**PIP4K2B 1-phosphatidylinositol-5-phosphate 4-kinase in Macaca mulatta**

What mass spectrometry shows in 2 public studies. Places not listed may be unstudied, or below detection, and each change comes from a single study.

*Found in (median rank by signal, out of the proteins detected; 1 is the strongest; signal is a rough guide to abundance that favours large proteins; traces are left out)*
  supramarginal gyrus; rank 1100 of 6200 (1 study)
  frontal pole; rank 1200 of 6000 (1 study)
  dorsolateral prefrontal cortex; rank 520 of 1100 (1 study)
  entorhinal cortex; rank 610 of 1300 (1 study)
  primary visual cortex; rank 780 of 1200 (1 study)
  hypothalamus; rank 1800 of 6100 (1 study)
  hippocampus; rank 1900 of 5800 (1 study)
  fallopian tube; rank 2200 of 6400 (1 study)
  superior temporal gyrus; rank 2300 of 6000 (1 study)
  adrenal gland; rank 2800 of 7100 (1 study)
  pituitary gland; rank 3400 of 7200 (1 study)